## Transmembrane emp24 domain-containing protein 1 (TMED1) in Bos taurus [Q2TBK5]

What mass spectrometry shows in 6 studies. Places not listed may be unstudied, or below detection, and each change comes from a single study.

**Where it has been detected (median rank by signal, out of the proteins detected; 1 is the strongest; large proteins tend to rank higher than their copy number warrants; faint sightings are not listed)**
• soft palate epithelial cells (Bos taurus with Foot-and-mouth disease virus) [no. 540 of 2400 (1 study)]
• cumulus cells [no. 1100 of 2100 (1 study)]
• testis [no. 2300 of 4400 (1 study)]
• myoblasts [no. 2600 of 4800 (1 study)]
• granulosa cells [no. 2800 of 4100 (1 study)]
• kidney [no. 3500 of 5200 (1 study)]